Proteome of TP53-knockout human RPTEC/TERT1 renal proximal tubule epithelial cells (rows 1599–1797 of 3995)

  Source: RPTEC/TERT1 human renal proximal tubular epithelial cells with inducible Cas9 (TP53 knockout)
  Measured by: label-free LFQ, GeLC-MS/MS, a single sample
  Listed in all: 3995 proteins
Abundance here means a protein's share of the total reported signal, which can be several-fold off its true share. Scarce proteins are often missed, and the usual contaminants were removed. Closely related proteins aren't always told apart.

1599. Arf-GAP domain and FG repeat-containing protein 1 (AGFG1) [P52594]; 43 ppm
1600. Gamma-tubulin complex component 3 (TUBGCP3) [Q96CW5]; 43 ppm
1601. Pyrroline-5-carboxylate reductase 2 (PYCR2) [Q96C36]; 43 ppm
1602. Replication protein A 32 kDa subunit (RPA2) [P15927]; 43 ppm
1603. Very-long-chain enoyl-CoA reductase (TECR) [Q9NZ01]; 43 ppm
1604. Nuclear pore complex protein Nup155 (NUP155) [O75694]; 43 ppm
1605. N-terminal kinase-like protein (SCYL1) [Q96KG9]; 43 ppm
1606. Tapasin (TAPBP) [O15533]; 43 ppm
1607. 14 kDa phosphohistidine phosphatase (PHPT1) [Q9NRX4]; 43 ppm
1608. U1 small nuclear ribonucleoprotein C (SNRPC) [P09234]; 43 ppm
1609. Sorting nexin-5 (SNX5) [Q9Y5X3]; 43 ppm
1610. RNA-binding protein 10 (RBM10) [P98175]; 43 ppm
1611. NEDD8-conjugating enzyme Ubc12 (UBE2M) [P61081]; 42 ppm
1612. Transmembrane protein 205 (TMEM205) [Q6UW68]; 42 ppm
1613. RRP12-like protein (RRP12) [Q5JTH9]; 42 ppm
1614. STE20-like serine/threonine-protein kinase (SLK) [Q9H2G2]; 42 ppm
1615. Protein diaphanous homolog 3 (DIAPH3) [Q9NSV4]; 42 ppm
1616. YTH domain-containing family protein 3 (YTHDF3) [Q7Z739]; 42 ppm
1617. ATP-dependent RNA helicase DHX30 (DHX30) [Q7L2E3]; 42 ppm
1618. DNA polymerase delta catalytic subunit (POLD1) [P28340]; 42 ppm
1619. V-type proton ATPase 116 kDa subunit a 3 (TCIRG1) [Q13488]; 42 ppm
1620. Centrosomal protein of 170 kDa (CEP170/CEP170P1) [Q5SW79]; 42 ppm
1621. Receptor-type tyrosine-protein phosphatase F (PTPRF/PTPRD) [P10586]; 42 ppm
1622. mRNA export factor RAE1 (RAE1) [P78406]; 42 ppm
1623. Spectrin beta chain, non-erythrocytic 2 (SPTBN2) [O15020]; 42 ppm
1624. ADP-ribosylation factor-like protein 8A (ARL8A) [Q96BM9]; 42 ppm
1625. Heme oxygenase 1 (HMOX1) [P09601]; 42 ppm
1626. Translocation protein SEC62 (SEC62) [Q99442]; 42 ppm
1627. ADP-ribosylation factor-like protein 8B (ARL8B) [Q9NVJ2]; 42 ppm
1628. BUB3-interacting and GLEBS motif-containing protein ZNF207 (ZNF207) [O43670]; 41 ppm
1629. ELKS/Rab6-interacting/CAST family member 1 (ERC1) [Q8IUD2]; 41 ppm
1630. Exportin-T (XPOT) [O43592]; 41 ppm
1631. Cullin-4B (CUL4B) [Q13620]; 41 ppm
1632. Protein FAM136A (FAM136A) [Q96C01]; 41 ppm
1633. Alpha-ketoglutarate dehydrogenase component 4 (KGD4) [P82909]; 41 ppm
1634. Epidermal growth factor receptor substrate 15-like 1 (EPS15L1) [Q9UBC2]; 41 ppm
1635. Tyrosine-protein kinase BAZ1B (BAZ1B) [Q9UIG0]; 41 ppm
1636. Kinesin-like protein KIF2A (KIF2A) [O00139]; 41 ppm
1637. BAG family molecular chaperone regulator 2 (BAG2) [O95816]; 41 ppm
1638. Striatin-4 (STRN4) [Q9NRL3]; 41 ppm
1639. Hepatoma-derived growth factor-related protein 2 (HDGFL2) [Q7Z4V5]; 41 ppm
1640. Transcription factor A, mitochondrial (TFAM) [Q00059]; 41 ppm
1641. Charged multivesicular body protein 1a (CHMP1A) [Q9HD42]; 41 ppm
1642. SH3 and PX domain-containing protein 2B (SH3PXD2B/SH3PXD2A) [A1X283]; 41 ppm
1643. Septin-8 (SEPTIN8) [Q92599]; 41 ppm
1644. Aldehyde dehydrogenase, mitochondrial (ALDH2) [P05091]; 41 ppm
1645. Ubiquitin carboxyl-terminal hydrolase isozyme L5 (UCHL5) [Q9Y5K5]; 41 ppm
1646. Lysyl oxidase homolog 2 (LOXL2) [Q9Y4K0]; 41 ppm
1647. Pre-rRNA-processing protein TSR1 homolog (TSR1) [Q2NL82]; 41 ppm
1648. Phosphoribosyl pyrophosphate synthase-associated protein 1 (PRPSAP1) [Q14558]; 40 ppm
1649. PAT complex subunit CCDC47 (CCDC47) [Q96A33]; 40 ppm
1650. Lanosterol 14-alpha demethylase (CYP51A1) [Q16850]; 40 ppm
1651. NEDD8-activating enzyme E1 catalytic subunit (UBA3) [Q8TBC4]; 40 ppm
1652. Stromal interaction molecule 1 (STIM1) [Q13586]; 40 ppm
1653. NADPH--cytochrome P450 reductase (POR) [P16435]; 40 ppm
1654. Dolichyl-diphosphooligosaccharide--protein glycosyltransferase subunit DAD1 (DAD1) [P61803]; 40 ppm
1655. Nucleolar protein 6 (NOL6) [Q9H6R4]; 40 ppm
1656. Saccharopine dehydrogenase-like oxidoreductase (SCCPDH) [Q8NBX0]; 40 ppm
1657. ADP-ribosylhydrolase ARH3 (ADPRS) [Q9NX46]; 40 ppm
1658. Serine/threonine-protein phosphatase 4 regulatory subunit 1 (PPP4R1) [Q8TF05]; 40 ppm
1659. Amino acid transporter heavy chain SLC3A2 (SLC3A2) [P08195]; 40 ppm
1660. Succinate dehydrogenase [ubiquinone] iron-sulfur subunit, mitochondrial (SDHB) [P21912]; 40 ppm
1661. Smoothelin (SMTN) [P53814]; 40 ppm
1662. V-type proton ATPase subunit H (ATP6V1H) [Q9UI12]; 40 ppm
1663. Serine/threonine-protein phosphatase 6 catalytic subunit (PPP6C) [O00743]; 40 ppm
1664. Serine/threonine-protein phosphatase CPPED1 (CPPED1) [Q9BRF8]; 40 ppm
1665. Protein transport protein Sec23B (SEC23B) [Q15437]; 39 ppm
1666. Filamin-binding LIM protein 1 (FBLIM1) [Q8WUP2]; 39 ppm
1667. Regulation of nuclear pre-mRNA domain-containing protein 1B (RPRD1B) [Q9NQG5]; 39 ppm
1668. 5'-nucleotidase domain-containing protein 1 (NT5DC1) [Q5TFE4]; 39 ppm
1669. Epidermal growth factor receptor kinase substrate 8 (EPS8) [Q12929]; 39 ppm
1670. Raftlin (RFTN1) [Q14699]; 39 ppm
1671. ATP-dependent RNA helicase DDX50 (DDX50) [Q9BQ39]; 39 ppm
1672. Afadin (AFDN) [P55196]; 39 ppm
1673. Nuclear pore complex protein Nup50 (NUP50) [Q9UKX7]; 39 ppm
1674. Prefoldin subunit 3 (VBP1) [P61758]; 39 ppm
1675. NudC domain-containing protein 1 (NUDCD1) [Q96RS6]; 39 ppm
1676. Diablo IAP-binding mitochondrial protein (DIABLO) [Q9NR28]; 39 ppm
1677. Exportin-7 (XPO7) [Q9UIA9]; 39 ppm
1678. Enhancer of mRNA-decapping protein 4 (EDC4) [Q6P2E9]; 39 ppm
1679. COP9 signalosome complex subunit 1 (GPS1) [Q13098]; 39 ppm
1680. NHL repeat-containing protein 2 (NHLRC2) [Q8NBF2]; 39 ppm
1681. Endophilin-B2 (SH3GLB2) [Q9NR46]; 39 ppm
1682. G-rich sequence factor 1 (GRSF1) [Q12849]; 38 ppm
1683. GTP-binding protein 4 (GTPBP4) [Q9BZE4]; 38 ppm
1684. Heme oxygenase 2 (HMOX2) [P30519]; 38 ppm
1685. Syntaxin-12 (STX12) [Q86Y82]; 38 ppm
1686. Liprin-beta-1 (PPFIBP1) [Q86W92]; 38 ppm
1687. Phosphopentomutase (PGM2) [Q96G03]; 38 ppm
1688. Signal peptidase complex subunit 1 (SPCS1) [Q9Y6A9]; 38 ppm
1689. Zinc finger CCCH domain-containing protein 14 (ZC3H14) [Q6PJT7]; 38 ppm
1690. Cyclin-dependent kinase 11B (CDK11B/CDK11A) [P21127]; 38 ppm
1691. Protein NDRG1 (NDRG1) [Q92597]; 38 ppm
1692. DDRGK domain-containing protein 1 (DDRGK1) [Q96HY6]; 38 ppm
1693. Importin subunit alpha-4 (KPNA3) [O00505]; 38 ppm
1694. Aldo-keto reductase family 1 member D1 (AKR1D1) [P51857]; 38 ppm
1695. Ubiquitin-conjugating enzyme E2 K (UBE2K) [P61086]; 38 ppm
1696. Laminin subunit alpha-5 (LAMA5) [O15230]; 38 ppm
1697. Aspartyl aminopeptidase (DNPEP) [Q9ULA0]; 38 ppm
1698. Transformer-2 protein homolog alpha (TRA2A) [Q13595]; 38 ppm
1699. NADH dehydrogenase [ubiquinone] 1 alpha subcomplex subunit 13 (NDUFA13) [Q9P0J0]; 37 ppm
1700. Importin subunit alpha-7 (KPNA6) [O60684]; 37 ppm
1701. Cytochrome c oxidase subunit 6A1, mitochondrial (COX6A1) [P12074]; 37 ppm
1702. CD81 antigen (CD81) [P60033]; 37 ppm
1703. Retinoblastoma-associated protein (RB1) [P06400]; 37 ppm
1704. WD repeat-containing protein 5 (WDR5) [P61964]; 37 ppm
1705. Filamin-C (FLNC) [Q14315]; 37 ppm
1706. Tubulin--tyrosine ligase-like protein 12 (TTLL12) [Q14166]; 37 ppm
1707. Myelin expression factor 2 (MYEF2) [Q9P2K5]; 37 ppm
1708. Gamma-tubulin complex component 2 (TUBGCP2) [Q9BSJ2]; 37 ppm
1709. Large ribosomal subunit protein uL15m (MRPL15) [Q9P015]; 37 ppm
1710. TRIO and F-actin-binding protein (TRIOBP) [Q9H2D6]; 37 ppm
1711. DNA-directed RNA polymerases I and III subunit RPAC1 (POLR1C) [O15160]; 37 ppm
1712. Sterol O-acyltransferase 1 (SOAT1) [P35610]; 37 ppm
1713. Protein SON (SON) [P18583]; 37 ppm
1714. Large ribosomal subunit protein mL43 (MRPL43) [Q8N983]; 36 ppm
1715. TBC1 domain family member 2A (TBC1D2) [Q9BYX2]; 36 ppm
1716. SUZ RNA-binding domain-containing (SZRD1) [Q7Z422]; 36 ppm
1717. Ribosomal protein S6 kinase alpha-1 (RPS6KA1) [Q15418]; 36 ppm
1718. Golgin subfamily A member 3 (GOLGA3) [Q08378]; 36 ppm
1719. NADH dehydrogenase [ubiquinone] 1 alpha subcomplex subunit 8 (NDUFA8) [P51970]; 36 ppm
1720. Protein phosphatase methylesterase 1 (PPME1) [Q9Y570]; 36 ppm
1721. Alpha-endosulfine (ENSA) [O43768]; 36 ppm
1722. Ribosomal protein eL22-like (RPL22L1) [Q6P5R6]; 36 ppm
1723. Ubiquilin-1 (UBQLN1) [Q9UMX0]; 36 ppm
1724. Casein kinase II subunit beta (CSNK2B) [P67870]; 36 ppm
1725. B-cell lymphoma/leukemia 10 (BCL10) [O95999]; 36 ppm
1726. CDK5 regulatory subunit-associated protein 3 (CDK5RAP3) [Q96JB5]; 36 ppm
1727. 45 kDa calcium-binding protein (SDF4) [Q9BRK5]; 36 ppm
1728. Serine/threonine-protein phosphatase 6 regulatory subunit 3 (PPP6R3) [Q5H9R7]; 36 ppm
1729. Protein NipSnap homolog 2 (NIPSNAP2) [O75323]; 36 ppm
1730. Nucleolar GTP-binding protein 2 (GNL2) [Q13823]; 36 ppm
1731. Protein Red (IK) [Q13123]; 36 ppm
1732. Double-strand-break repair protein rad21 homolog (RAD21/RAD21L1) [O60216]; 36 ppm
1733. Cyclin-dependent kinase 2 (CDK2) [P24941]; 35 ppm
1734. Glia maturation factor beta (GMFB/GMFG) [P60983]; 35 ppm
1735. Growth factor receptor-bound protein 2 (GRB2) [P62993]; 35 ppm
1736. Succinyl-CoA:3-ketoacid coenzyme A transferase 1, mitochondrial (OXCT1/OXCT2) [P55809]; 35 ppm
1737. GDH/6PGL endoplasmic bifunctional protein (H6PD) [O95479]; 35 ppm
1738. Protein O-GlcNAcase (OGA) [O60502]; 35 ppm
1739. Phosphomannomutase 2 (PMM2) [O15305]; 35 ppm
1740. Malignant T-cell-amplified sequence 1 (MCTS1) [Q9ULC4]; 35 ppm
1741. Pyrroline-5-carboxylate reductase 1, mitochondrial (PYCR1) [P32322]; 35 ppm
1742. Triple functional domain protein (TRIO/KALRN) [O75962]; 35 ppm
1743. Small ubiquitin-related modifier 1 (SUMO1) [P63165]; 35 ppm
1744. Zinc finger protein 638 (ZNF638) [Q14966]; 35 ppm
1745. Optineurin (OPTN) [Q96CV9]; 35 ppm
1746. Golgi reassembly-stacking protein 2 (GORASP2) [Q9H8Y8]; 35 ppm
1747. Golgi resident protein GCP60 (ACBD3) [Q9H3P7]; 35 ppm
1748. Reticulocalbin-2 (RCN2) [Q14257]; 35 ppm
1749. DNA ligase 1 (LIG1) [P18858]; 35 ppm
1750. Rho-related GTP-binding protein RhoG (RHOG) [P84095]; 35 ppm
1751. CAP-Gly domain-containing linker protein 2 (CLIP2) [Q9UDT6]; 35 ppm
1752. Vesicle-associated membrane protein 8 (VAMP8) [Q9BV40]; 35 ppm
1753. Oligoribonuclease, mitochondrial (REXO2) [Q9Y3B8]; 34 ppm
1754. ADP-ribosylation factor GTPase-activating protein 3 (ARFGAP3) [Q9NP61]; 34 ppm
1755. RNA-binding protein FXR2 (FXR2) [P51116]; 34 ppm
1756. Ubiquitin-conjugating enzyme E2 variant 2 (UBE2V2) [Q15819]; 34 ppm
1757. Cytochrome c oxidase assembly factor 3 homolog, mitochondrial (COA3) [Q9Y2R0]; 34 ppm
1758. CLIP-associating protein 1 (CLASP1) [Q7Z460]; 34 ppm
1759. Death-associated protein kinase 3 (DAPK3/DAPK2) [O43293]; 34 ppm
1760. Kynurenine--oxoglutarate transaminase 3 (KYAT3) [Q6YP21]; 34 ppm
1761. Replication factor C subunit 2 (RFC2) [P35250]; 34 ppm
1762. Oxysterol-binding protein-related protein 8 (OSBPL8/OSBPL5) [Q9BZF1]; 34 ppm
1763. Actin-related protein 2/3 complex subunit 1A (ARPC1A) [Q92747]; 34 ppm
1764. Ubiquitin recognition factor in ER-associated degradation protein 1 (UFD1) [Q92890]; 34 ppm
1765. Small ribosomal subunit protein bS16m (MRPS16) [Q9Y3D3]; 34 ppm
1766. Mitogen-activated protein kinase kinase kinase kinase 4 (MAP4K4) [O95819]; 34 ppm
1767. Eukaryotic translation initiation factor 1 (EIF1/EIF1B) [P41567]; 34 ppm
1768. Lysosome-associated membrane glycoprotein 2 (LAMP2) [P13473]; 34 ppm
1769. Rabankyrin-5 (ANKFY1) [Q9P2R3]; 34 ppm
1770. Inactive C-alpha-formylglycine-generating enzyme 2 (SUMF2) [Q8NBJ7]; 34 ppm
1771. Na(+)/H(+) exchange regulatory cofactor NHE-RF1 (NHERF1) [O14745]; 34 ppm
1772. Overexpressed in colon carcinoma 1 protein (OCC1) [Q8TAD7]; 34 ppm
1773. RNA-binding protein with multiple splicing (RBPMS/RBPMS2) [Q93062]; 34 ppm
1774. Interferon-inducible double-stranded RNA-dependent protein kinase activator A (PRKRA) [O75569]; 34 ppm
1775. Microtubule cross-linking factor 1 (MTCL1/MTCL3) [Q9Y4B5]; 34 ppm
1776. Signal recognition particle subunit SRP54 (SRP54) [P61011]; 34 ppm
1777. Serine hydroxymethyltransferase, cytosolic (SHMT1) [P34896]; 34 ppm
1778. [F-actin]-monooxygenase MICAL3 (MICAL3) [Q7RTP6]; 34 ppm
1779. Nuclear cap-binding protein subunit 2 (NCBP2) [P52298]; 34 ppm
1780. Glutamate--cysteine ligase regulatory subunit (GCLM) [P48507]; 34 ppm
1781. Prefoldin subunit 4 (PFDN4) [Q9NQP4]; 34 ppm
1782. Dihydrolipoyllysine-residue acetyltransferase component of pyruvate dehydrogenase complex, mitochondrial (DLAT) [P10515]; 34 ppm
1783. Enoyl-CoA delta isomerase 2 (ECI2) [O75521]; 34 ppm
1784. Serine/arginine-rich splicing factor 11 (SRSF11) [Q05519]; 34 ppm
1785. Pleckstrin homology-like domain family B member 2 (PHLDB2) [Q86SQ0]; 34 ppm
1786. Interferon-induced, double-stranded RNA-activated protein kinase (EIF2AK2) [P19525]; 33 ppm
1787. Striatin (STRN) [O43815]; 33 ppm
1788. Mediator of RNA polymerase II transcription subunit 15 (MED15) [Q96RN5]; 33 ppm
1789. Programmed cell death protein 10 (PDCD10) [Q9BUL8]; 33 ppm
1790. Huntingtin-interacting protein 1-related protein (HIP1R) [O75146]; 33 ppm
1791. A-kinase anchor protein 13 (AKAP13) [Q12802]; 33 ppm
1792. Tyrosine-protein phosphatase non-receptor type 1 (PTPN1) [P18031]; 33 ppm
1793. Neuroplastin (NPTN) [Q9Y639]; 33 ppm
1794. Mitochondrial import inner membrane translocase subunit Tim13 (TIMM13) [Q9Y5L4]; 33 ppm
1795. DnaJ homolog subfamily C member 11 (DNAJC11) [Q9NVH1]; 33 ppm
1796. HBS1-like protein (HBS1L) [Q9Y450]; 33 ppm
1797. Plexin-B2 (PLXNB2/PLXNC1/PLXND1) [O15031]; 33 ppm